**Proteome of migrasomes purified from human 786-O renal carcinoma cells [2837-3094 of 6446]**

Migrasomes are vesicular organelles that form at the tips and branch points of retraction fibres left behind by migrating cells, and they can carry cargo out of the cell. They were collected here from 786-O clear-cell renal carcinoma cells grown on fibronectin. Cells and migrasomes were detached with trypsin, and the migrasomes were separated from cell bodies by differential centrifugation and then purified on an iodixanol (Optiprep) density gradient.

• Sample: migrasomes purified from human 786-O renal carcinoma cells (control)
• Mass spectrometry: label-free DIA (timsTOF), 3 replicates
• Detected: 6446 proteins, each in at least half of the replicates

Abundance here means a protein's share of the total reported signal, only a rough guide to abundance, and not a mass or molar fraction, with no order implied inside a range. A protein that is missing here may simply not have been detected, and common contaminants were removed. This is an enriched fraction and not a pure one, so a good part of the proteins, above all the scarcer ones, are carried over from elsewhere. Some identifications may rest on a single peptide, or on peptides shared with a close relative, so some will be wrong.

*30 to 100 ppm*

| symbol | protein id | description | annotated in |
| --- | --- | --- | --- |
| AASDHPPT | Q9NRN7 | L-aminoadipate-semialdehyde dehydrogenase-phosphopantetheinyl transferase | cytoplasm and cytosol |
| ABCC3 | O15438 | ATP-binding cassette sub-family C member 3 | basolateral cell membrane and basal cell membrane |
| ADD3 | Q9UEY8 | Gamma-adducin | cytoplasm and cytoskeleton |
| ADSS2 | P30520 | Adenylosuccinate synthetase isozyme 2 | cytoplasm and mitochondrion |
| AGPAT3 | Q9NRZ7 | 1-acyl-sn-glycerol-3-phosphate acyltransferase gamma | endoplasmic reticulum and nucleus |
| AIRIM | Q9NX04 | AFG2-interacting ribosome maturation factor | nucleus and cytoplasm |
| AKT3 | Q9Y243 | RAC-gamma serine/threonine-protein kinase | nucleus and cytoplasm |
| ALAD | P13716 | Delta-aminolevulinic acid dehydratase | cytoplasm and cytosol |
| ALKBH1 | Q13686 | Nucleic acid dioxygenase ALKBH1 | nucleus and mitochondrion |
| AMD1 | P17707 | S-adenosylmethionine decarboxylase proenzyme |  |
| AP3D1 | O14617 | AP-3 complex subunit delta-1 | cytoplasm and Golgi |
| AP3M1 | Q9Y2T2 | AP-3 complex subunit mu-1 | Golgi and cytoplasmic vesicle membrane |
| API5 | Q9BZZ5 | Apoptosis inhibitor 5 | nucleus and cytoplasm |
| APPL2 | Q8NEU8 | DCC-interacting protein 13-beta | early endosome membrane and nucleus |
| ARF4 | P18085 | ADP-ribosylation factor 4 | Golgi and membrane |
| ARG2 | P78540 | Arginase-2, mitochondrial | mitochondrion |
| ARHGAP18 | Q8N392 | Rho GTPase-activating protein 18 | cytoplasm |
| ARL4C | P56559 | ADP-ribosylation factor-like protein 4C | cell projection and filopodium |
| ARMC1 | Q9NVT9 | Armadillo repeat-containing protein 1 | cytoplasm and mitochondrion |
| ARMC8 | Q8IUR7 | Armadillo repeat-containing protein 8 | nucleus and cytoplasm |
| ASAP1 | Q9ULH1 | Arf-GAP with SH3 domain, ANK repeat and PH domain-containing protein 1 | cytoplasm and membrane |
| ASPN | Q9BXN1 | Asporin | secreted and extracellular space |
| ATG5 | Q9H1Y0 | Autophagy protein 5 | cytoplasm and preautophagosomal structure membrane |
| ATP11B | Q9Y2G3 | Phospholipid-transporting ATPase IF | recycling endosome membrane and early endosome |
| ATP2B2 | Q01814 | Plasma membrane calcium-transporting ATPase 2 | cell membrane and synapse |
| ATPAF1 | Q5TC12 | ATP synthase mitochondrial F1 complex assembly factor 1 | mitochondrion |
| AURKA | O14965 | Aurora kinase A | cytoplasm and cytoskeleton |
| AZI2 | Q9H6S1 | 5-azacytidine-induced protein 2 | cytoplasm |
| B3GAT3 | O94766 | Galactosylgalactosylxylosylprotein 3-beta-glucuronosyltransferase 3 | Golgi |
| BABAM1 | Q9NWV8 | BRISC and BRCA1-A complex member 1 | cytoplasm and nucleus |
| BAG3 | O95817 | BAG family molecular chaperone regulator 3 | nucleus and cytoplasm |
| BCAR1 | P56945 | Breast cancer anti-estrogen resistance protein 1 | cell junction and focal adhesion |
| BICD2 | Q8TD16 | Protein bicaudal D homolog 2 | Golgi and cytoplasm |
| BNIP1 | Q12981 | Vesicle transport protein SEC20 | endoplasmic reticulum and mitochondrion |
| C3 | P01024 | Complement C3 | secreted and cell surface |
| CADM1 | Q9BY67 | Cell adhesion molecule 1 | cell membrane and synapse |
| CANT1 | Q8WVQ1 | Soluble calcium-activated nucleotidase 1 | endoplasmic reticulum and Golgi |
| CBR3 | O75828 | Carbonyl reductase [NADPH] 3 | cytoplasm |
| CBX3 | Q13185 | Chromobox protein homolog 3 | nucleus |
| CCS | O14618 | Copper chaperone for superoxide dismutase | cytoplasm |
| CDH6 | P55285 | Cadherin-6 | cell membrane |
| CDK4 | P11802 | Cyclin-dependent kinase 4 | cytoplasm and nucleus |
| CDK5 | Q00535 | Cyclin-dependent kinase 5 | cytoplasm and nucleus |
| CDS1 | Q92903 | Phosphatidate cytidylyltransferase 1 | endoplasmic reticulum |
| CLCN3 | P51790 | H(+)/Cl(-) exchange transporter 3 | early endosome membrane and late endosome membrane |
| CMTM4 | Q8IZR5 | CKLF-like MARVEL transmembrane domain-containing protein 4 | membrane |
| COL4A1 | P02462 | Collagen alpha-1(IV) chain | secreted and extracellular space |
| COMMD9 | Q9P000 | COMM domain-containing protein 9 | nucleus and cytoplasmic vesicle |
| COPG2 | Q9UBF2 | Coatomer subunit gamma-2 | cytoplasm and cytosol |
| COQ4 | Q9Y3A0 | Ubiquinone biosynthesis protein COQ4 homolog, mitochondrial | mitochondrion |
| CPS1 | P31327 | Carbamoyl-phosphate synthase [ammonia], mitochondrial | mitochondrion and nucleus |
| CRELD1 | Q96HD1 | Protein disulfide isomerase CRELD1 | membrane |
| CRIP2 | P52943 | Cysteine-rich protein 2 |  |
| CXCL5 | P42830 | C-X-C motif chemokine 5 | secreted |
| DCTD | P32321 | Deoxycytidylate deaminase |  |
| DCUN1D1 | Q96GG9 | DCN1-like protein 1 | nucleus and cytoplasm |
| DDTL/DDT | A6NHG4 | D-dopachrome decarboxylase-like protein | cytoplasm |
| DDX19A | Q9NUU7 | ATP-dependent RNA helicase DDX19A | cytoplasm and nucleus |
| DDX6 | P26196 | Probable ATP-dependent RNA helicase DDX6 | cytoplasm and p-body |
| DIPK2A | Q8NDZ4 | Divergent protein kinase domain 2A | cytoplasmic vesicle and copi-coated vesicle |
| DNAH12 | Q6ZR08 | Dynein axonemal heavy chain 12 | cytoplasm and cytoskeleton |
| DOCK1 | Q14185 | Dedicator of cytokinesis protein 1 | cytoplasm and membrane |
| DOCK2 | Q92608 | Dedicator of cytokinesis protein 2 | endomembrane system and cytoplasm |
| DOCK6 | Q96HP0 | Dedicator of cytokinesis protein 6 | cytoplasm and perinuclear region |
| DPM1 | O60762 | Dolichol-phosphate mannosyltransferase subunit 1 | endoplasmic reticulum |
| DPM2 | O94777 | Dolichol phosphate-mannose biosynthesis regulatory protein | endoplasmic reticulum |
| DPM3 | Q9P2X0 | Dolichol-phosphate mannosyltransferase subunit 3 | endoplasmic reticulum |
| DPY19L1 | Q2PZI1 | Protein C-mannosyl-transferase DPY19L1 | endoplasmic reticulum |
| DPY19L4 | Q7Z388 | Probable C-mannosyltransferase DPY19L4 | membrane |
| DST | Q03001 | Dystonin | cytoplasm and cytoskeleton |
| DUSP12 | Q9UNI6 | Dual specificity protein phosphatase 12 | nucleus and cytoplasm |
| EDF1 | O60869 | Endothelial differentiation-related factor 1 | cytoplasm and nucleus |
| EFNB1 | P98172 | Ephrin-B1 | cell membrane and membrane raft |
| EIF3G | O75821 | Eukaryotic translation initiation factor 3 subunit G | cytoplasm and nucleus |
| EIF4H | Q15056 | Eukaryotic translation initiation factor 4H | cytoplasm and perinuclear region |
| ELP2 | Q6IA86 | Elongator complex protein 2 | cytoplasm and nucleus |
| EMD | P50402 | Emerin | nucleus |
| ENO2 | P09104 | Gamma-enolase | cytoplasm and cell membrane |
| EPG5 | Q9HCE0 | Ectopic P granules protein 5 homolog | cytoplasm and perinuclear region |
| FAM120A | Q9NZB2 | Constitutive coactivator of PPAR-gamma-like protein 1 | cytoplasm and cell membrane |
| FAM20B | O75063 | Glycosaminoglycan xylosylkinase | Golgi |
| FANCI | Q9NVI1 | Fanconi anemia group I protein | nucleus and cytoplasm |
| FARS2 | O95363 | Phenylalanine--tRNA ligase, mitochondrial | mitochondrion |
| FASTKD3 | Q14CZ7 | FAST kinase domain-containing protein 3, mitochondrial | mitochondrion |
| FAT1 | Q14517 | Protocadherin Fat 1 | cell membrane and nucleus |
| FDXR | P22570 | NADPH:adrenodoxin oxidoreductase, mitochondrial | mitochondrion |
| FKBP1A | P62942 | Peptidyl-prolyl cis-trans isomerase FKBP1A | cytoplasm and cytosol |
| FRMD8 | Q9BZ67 | FERM domain-containing protein 8 | cytoplasm and cytosol |
| FUCA1 | P04066 | Tissue alpha-L-fucosidase | lysosome |
| G6PC3 | Q9BUM1 | Glucose-6-phosphatase 3 | endoplasmic reticulum |
| GAK | O14976 | Cyclin-G-associated kinase | cytoplasm and perinuclear region |
| GEMIN5 | Q8TEQ6 | Gem-associated protein 5 | nucleus and nucleoplasm |
| GFM2 | Q969S9 | Ribosome-releasing factor 2, mitochondrial | mitochondrion |
| GGCX | P38435 | Vitamin K-dependent gamma-carboxylase | endoplasmic reticulum |
| GM2A | P17900 | Ganglioside GM2 activator | lysosome |
| GNA12 | Q03113 | Guanine nucleotide-binding protein subunit alpha-12 | cell membrane and lateral cell membrane |
| GNE | Q9Y223 | Bifunctional UDP-N-acetylglucosamine 2-epimerase/N-acetylmannosamine kinase | cytoplasm and cytosol |
| GNL3L | Q9NVN8 | Guanine nucleotide-binding protein-like 3-like protein | nucleus and nucleolus |
| GOLGA3 | Q08378 | Golgin subfamily A member 3 | cytoplasm and Golgi |
| GOLPH3 | Q9H4A6 | Golgi phosphoprotein 3 | Golgi and mitochondrion |
| GRN | P28799 | Progranulin | secreted and lysosome |
| GSR | P00390 | Glutathione reductase, mitochondrial | mitochondrion and cytoplasm |
| GSTCD | Q8NEC7 | Glutathione S-transferase C-terminal domain-containing protein | cytoplasm |
| GTF3C4 | Q9UKN8 | General transcription factor 3C polypeptide 4 | nucleus |
| GTPBP3 | Q969Y2 | 5-taurinomethyluridine-[tRNA] synthase subunit GTPB3, mitochondrial | mitochondrion and cytoplasm |
| HDAC6 | Q9UBN7 | Protein deacetylase HDAC6 | cytoplasm and cytoskeleton |
| HEATR1 | Q9H583 | HEAT repeat-containing protein 1 | nucleus and nucleolus |
| HIGD2A | Q9BW72 | HIG1 domain family member 2A, mitochondrial | mitochondrion |
| HNRNPH2 | P55795 | Heterogeneous nuclear ribonucleoprotein H2 | nucleus and nucleoplasm |
| HP1BP3 | Q5SSJ5 | Heterochromatin protein 1-binding protein 3 | nucleus and chromosome |
| IER3IP1 | Q9Y5U9 | Immediate early response 3-interacting protein 1 | endoplasmic reticulum |
| IRAK1 | P51617 | Interleukin-1 receptor-associated kinase 1 | cytoplasm and nucleus |
| ITCH | Q96J02 | E3 ubiquitin-protein ligase Itchy homolog | cell membrane and cytoplasm |
| KCMF1 | Q9P0J7 | E3 ubiquitin-protein ligase KCMF1 | cytoplasm and late endosome |
| KIF3A | Q9Y496 | Kinesin-like protein KIF3A | cytoplasm and cytoskeleton |
| LAMA5 | O15230 | Laminin subunit alpha-5 | secreted and extracellular space |
| LARP4 | Q71RC2 | La-related protein 4 | cytoplasm and stress granule |
| LPCAT4 | Q643R3 | Lysophospholipid acyltransferase LPCAT4 | endoplasmic reticulum |
| LRP8 | Q14114 | Low-density lipoprotein receptor-related protein 8 | cell membrane and secreted |
| LTBP3 | Q9NS15 | Latent-transforming growth factor beta-binding protein 3 | secreted and extracellular space |
| MAGED2 | Q9UNF1 | Melanoma-associated antigen D2 |  |
| MARK3 | P27448 | MAP/microtubule affinity-regulating kinase 3 | cell membrane and cell projection |
| MCM5 | P33992 | DNA replication licensing factor MCM5 | nucleus and chromosome |
| MELTF | P08582 | Melanotransferrin | cell membrane |
| METTL2A | Q96IZ6 | tRNA N(3)-cytidine methyltransferase METTL2A | cytoplasm |
| MFN2 | O95140 | Mitofusin-2 | mitochondrion |
| MOCOS | Q96EN8 | Molybdenum cofactor sulfurase |  |
| MOCS1 | Q9NZB8 | Molybdenum cofactor biosynthesis protein 1 |  |
| MTERF4 | Q7Z6M4 | Transcription termination factor 4, mitochondrial | mitochondrion |
| MYBBP1A | Q9BQG0 | Myb-binding protein 1A | cytoplasm and nucleus |
| NAA25 | Q14CX7 | N-alpha-acetyltransferase 25, NatB auxiliary subunit | cytoplasm |
| NAXE | Q8NCW5 | NAD(P)H-hydrate epimerase | mitochondrion and secreted |
| NCS1 | P62166 | Neuronal calcium sensor 1 | Golgi and postsynaptic density |
| NF1 | P21359 | Neurofibromin | nucleus and nucleolus |
| NIF3L1 | Q9GZT8 | NIF3-like protein 1 | cytoplasm and nucleus |
| NME7 | Q9Y5B8 | Nucleoside diphosphate kinase homolog 7 | cytoplasm and cytoskeleton |
| NRP1 | O14786 | Neuropilin-1 | secreted and mitochondrion |
| NUDT2 | P50583 | Bis(5'-nucleosyl)-tetraphosphatase [asymmetrical] |  |
| NUP188 | Q5SRE5 | Nucleoporin NUP188 | nucleus and nuclear pore complex |
| NUP35 | Q8NFH5 | Nucleoporin NUP35 | nucleus and nuclear pore complex |
| OR4L1 | Q8NH43 | Olfactory receptor 4L1 | cell membrane |
| OXSM | Q9NWU1 | 3-oxoacyl-[acyl-carrier-protein] synthase, mitochondrial | mitochondrion |
| OXSR1 | O95747 | Serine/threonine-protein kinase OSR1 | cytoplasm |
| P2RX4 | Q99571 | P2X purinoceptor 4 | cell membrane and lysosome |
| PAIP2 | Q9BPZ3 | Polyadenylate-binding protein-interacting protein 2 | cytoplasm |
| PALS1 | Q8N3R9 | Protein PALS1 | Golgi and cell membrane |
| PATJ | Q8NI35 | InaD-like protein | cell junction and tight junction |
| PCNX3 | Q9H6A9 | Pecanex-like protein 3 | membrane |
| PHLDB1 | Q86UU1 | Pleckstrin homology-like domain family B member 1 |  |
| PIGW | Q7Z7B1 | Glucosaminyl-phosphatidylinositol-acyltransferase PIGW | endoplasmic reticulum |
| PLEK2 | Q9NYT0 | Pleckstrin-2 | cell projection and lamellipodium membrane |
| PLEKHF1 | Q96S99 | Pleckstrin homology domain-containing family F member 1 | nucleus and cytoplasm |
| PML | P29590 | Protein PML | nucleus and nucleoplasm |
| POLR2C | P19387 | DNA-directed RNA polymerase II subunit RPB3 | nucleus |
| PPM1B | O75688 | Protein phosphatase 1B | cytoplasm and cytosol |
| PPP2R5D | Q14738 | Serine/threonine-protein phosphatase 2A 56 kDa regulatory subunit delta isoform | cytoplasm and nucleus |
| PPP4R1 | Q8TF05 | Serine/threonine-protein phosphatase 4 regulatory subunit 1 |  |
| PRKCZ | Q05513 | Protein kinase C zeta type | cytoplasm and endosome |
| PRPF40A | O75400 | Pre-mRNA-processing factor 40 homolog A | nucleus |
| PRPF8 | Q6P2Q9 | Pre-mRNA-processing-splicing factor 8 | nucleus |
| PSME3 | P61289 | Proteasome activator complex subunit 3 | nucleus and cytoplasm |
| PTMA | P06454 | Prothymosin alpha | nucleus |
| PTMS | P20962 | Parathymosin |  |
| PTP4A2 | Q12974 | Protein tyrosine phosphatase type IVA 2 | cell membrane and early endosome |
| PTPN12 | Q05209 | Tyrosine-protein phosphatase non-receptor type 12 | cytoplasm and cell junction |
| PTPN2 | P17706 | Tyrosine-protein phosphatase non-receptor type 2 | endoplasmic reticulum and nucleus |
| PUSL1 | Q8N0Z8 | tRNA pseudouridine synthase-like 1 |  |
| PWP2 | Q15269 | Periodic tryptophan protein 2 homolog | nucleus and nucleolus |
| PYCR3 | Q53H96 | Pyrroline-5-carboxylate reductase 3 | cytoplasm |
| R3HCC1L | Q7Z5L2 | Coiled-coil domain-containing protein R3HCC1L |  |
| RAB43 | Q86YS6 | Ras-related protein Rab-43 | cytoplasmic vesicle and phagosome |
| RABEP1 | Q15276 | Rab GTPase-binding effector protein 1 | cytoplasm and early endosome |
| RAP1BL | A6NIZ1 | Ras-related protein Rap-1b-like protein | cell membrane and cytoplasm |
| RASAL3 | Q86YV0 | RAS protein activator like-3 | cytoplasm and cell cortex |
| RBFA | Q8N0V3 | Putative ribosome-binding factor A, mitochondrial | mitochondrion |
| RBM8A | Q9Y5S9 | RNA-binding protein 8A | nucleus and cytoplasm |
| RDH14 | Q9HBH5 | Retinol dehydrogenase 14 |  |
| RHOF | Q9HBH0 | Rho-related GTP-binding protein RhoF | cell membrane and cytoplasm |
| RIMOC1 | A6NDU8 | RAB7A-interacting MON1-CCZ1 complex subunit 1 | cytoplasm and cytosol |
| RINT1 | Q6NUQ1 | RAD50-interacting protein 1 | cytoplasm and endoplasmic reticulum |
| RIPK2 | O43353 | Receptor-interacting serine/threonine-protein kinase 2 | cytoplasm and cell membrane |
| RNF213 | Q63HN8 | E3 ubiquitin-protein ligase RNF213 | cytoplasm and cytosol |
| RPA2 | P15927 | Replication protein A 32 kDa subunit | nucleus and pml body |
| RPE | Q96AT9 | Ribulose-phosphate 3-epimerase |  |
| RPTOR | Q8N122 | Regulatory-associated protein of mTOR | lysosome and cytoplasm |
| RPUSD4 | Q96CM3 | Pseudouridylate synthase RPUSD4, mitochondrial | mitochondrion and nucleus |
| RTKN | Q9BST9 | Rhotekin |  |
| RTN4IP1 | Q8WWV3 | NAD(P)H oxidoreductase RTN4IP1, mitochondrial | mitochondrion |
| SEC16A | O15027 | Protein transport protein Sec16A | endoplasmic reticulum and Golgi |
| SEC23IP | Q9Y6Y8 | SEC23-interacting protein | cytoplasmic vesicle and copii-coated vesicle membrane |
| SEC31A | O94979 | Protein transport protein Sec31A | cytoplasm and cytoplasmic vesicle |
| SEPTIN8 | Q92599 | Septin-8 | cytoplasm and cytoskeleton |
| SERPINE1 | P05121 | Plasminogen activator inhibitor 1 | secreted |
| SERPINF1 | P36955 | Pigment epithelium-derived factor | secreted and melanosome |
| SF1 | Q15637 | Splicing factor 1 | nucleus |
| SF3B2 | Q13435 | Splicing factor 3B subunit 2 | nucleus |
| SF3B6 | Q9Y3B4 | Splicing factor 3B subunit 6 | nucleus |
| SLC23A2 | Q9UGH3 | Solute carrier family 23 member 2 | cell membrane |
| SLC25A17 | O43808 | Peroxisomal membrane protein PMP34 | cytoplasm and peroxisome |
| SLC25A26 | Q70HW3 | Mitochondrial S-adenosylmethionine carrier protein | mitochondrion |
| SLC38A10 | Q9HBR0 | Solute carrier family 38 member 10 | membrane |
| SLC39A8 | Q9C0K1 | Metal cation symporter ZIP8 | cell membrane and lysosome |
| SLFN13 | Q68D06 | Schlafen family member 13 | cytoplasm |
| SMTN | P53814 | Smoothelin | cytoplasm and cytoskeleton |
| SPATA33 | Q96N06 | Spermatogenesis-associated protein 33 | cytoplasm and cytosol |
| SPC24 | Q8NBT2 | Kinetochore protein Spc24 | nucleus and chromosome |
| SPECC1L | Q69YQ0 | Cytospin-A | cytoplasm and cytoskeleton |
| SPPL2B | Q8TCT7 | Signal peptide peptidase-like 2B | cell membrane and Golgi |
| SRGAP1 | Q7Z6B7 | SLIT-ROBO Rho GTPase-activating protein 1 |  |
| SRM | P19623 | Spermidine synthase |  |
| SRP54 | P61011 | Signal recognition particle subunit SRP54 | nucleus and cytoplasm |
| SRPK2 | P78362 | SRSF protein kinase 2 | cytoplasm and nucleus |
| SSH3 | Q8TE77 | Protein phosphatase Slingshot homolog 3 | cytoplasm and cytoskeleton |
| ST3GAL2 | Q16842 | CMP-N-acetylneuraminate-beta-galactosamide-alpha-2,3-sialyltransferase 2 | Golgi and secreted |
| STARD3NL | O95772 | STARD3 N-terminal-like protein | late endosome membrane |
| STAT2 | P52630 | Signal transducer and activator of transcription 2 | cytoplasm and nucleus |
| STC2 | O76061 | Stanniocalcin-2 | secreted |
| STK11IP | Q8N1F8 | Serine/threonine-protein kinase 11-interacting protein | cytoplasm |
| STK4 | Q13043 | Serine/threonine-protein kinase 4 | cytoplasm and nucleus |
| STRN3 | Q13033 | Striatin-3 | cytoplasm and membrane |
| SUMF2 | Q8NBJ7 | Inactive C-alpha-formylglycine-generating enzyme 2 | endoplasmic reticulum |
| SYNPO | Q8N3V7 | Synaptopodin | cytoplasm and cytoskeleton |
| TAB1 | Q15750 | TGF-beta-activated kinase 1 and MAP3K7-binding protein 1 | cytoplasm and cytosol |
| TAB2 | Q9NYJ8 | TGF-beta-activated kinase 1 and MAP3K7-binding protein 2 | membrane and endosome membrane |
| TBC1D13 | Q9NVG8 | TBC1 domain family member 13 | membrane and cytoplasm |
| TCOF1 | Q13428 | Treacle protein | nucleus and nucleolus |
| TGFB2 | P61812 | Transforming growth factor beta-2 proprotein | secreted and extracellular space |
| THNSL1 | Q8IYQ7 | Threonine synthase-like 1 |  |
| TIMM22 | Q9Y584 | Mitochondrial import inner membrane translocase subunit Tim22 | mitochondrion |
| TIMP3 | P35625 | Metalloproteinase inhibitor 3 | secreted and extracellular space |
| TMEM59 | Q9BXS4 | Transmembrane protein 59 | late endosome membrane and lysosome |
| TMEM63B | Q5T3F8 | Mechanosensitive cation channel TMEM63B | cell membrane and endoplasmic reticulum |
| TMUB2 | Q71RG4 | Transmembrane and ubiquitin-like domain-containing protein 2 | membrane |
| TNFSF10 | P50591 | Tumor necrosis factor ligand superfamily member 10 | cell membrane and secreted |
| TOMM34 | Q15785 | Mitochondrial import receptor subunit TOM34 | cytoplasm and mitochondrion |
| TRIM26 | Q12899 | Tripartite motif-containing protein 26 | cytoplasm and nucleus |
| TRIM59 | Q8IWR1 | Tripartite motif-containing protein 59 | endoplasmic reticulum |
| TRIP6 | Q15654 | Thyroid receptor-interacting protein 6 | cytoplasm and cytoskeleton |
| TSKU | Q8WUA8 | Tsukushi | secreted |
| TXNL4B | Q9NX01 | Thioredoxin-like protein 4B | nucleus |
| TXNRD1 | Q16881 | Thioredoxin reductase 1, cytoplasmic | cytoplasm and nucleus |
| U2AF2 | P26368 | Splicing factor U2AF 65 kDa subunit | nucleus |
| UBE2H | P62256 | Ubiquitin-conjugating enzyme E2 H |  |
| UBE2R2 | Q712K3 | Ubiquitin-conjugating enzyme E2 R2 |  |
| UBIAD1 | Q9Y5Z9 | UbiA prenyltransferase domain-containing protein 1 | endoplasmic reticulum and Golgi |
| UBQLN4 | Q9NRR5 | Ubiquilin-4 | nucleus and cytoplasm |
| UGDH | O60701 | UDP-glucose 6-dehydrogenase |  |
| UROD | P06132 | Uroporphyrinogen decarboxylase | cytoplasm and cytosol |
| USP24 | Q9UPU5 | Ubiquitin carboxyl-terminal hydrolase 24 |  |
| USP4 | Q13107 | Ubiquitin carboxyl-terminal hydrolase 4 | cytoplasm and nucleus |
| UTP4 | Q969X6 | U3 small nucleolar RNA-associated protein 4 homolog | nucleus and nucleolus |
| UXT | Q9UBK9 | Protein UXT | cytoplasm and nucleus |
| VBP1 | P61758 | Prefoldin subunit 3 | cytoplasm and nucleus |
| VPS13C | Q709C8 | Intermembrane lipid transfer protein VPS13C | mitochondrion and lipid droplet |
| VPS4A | Q9UN37 | Vacuolar protein sorting-associated protein 4A | late endosome membrane and midbody |
| WDR26 | Q9H7D7 | WD repeat-containing protein 26 | cytoplasm and nucleus |
| WNT5B | Q9H1J7 | Protein Wnt-5b | secreted and extracellular space |
| YBX3 | P16989 | Y-box-binding protein 3 | cytoplasm and nucleus |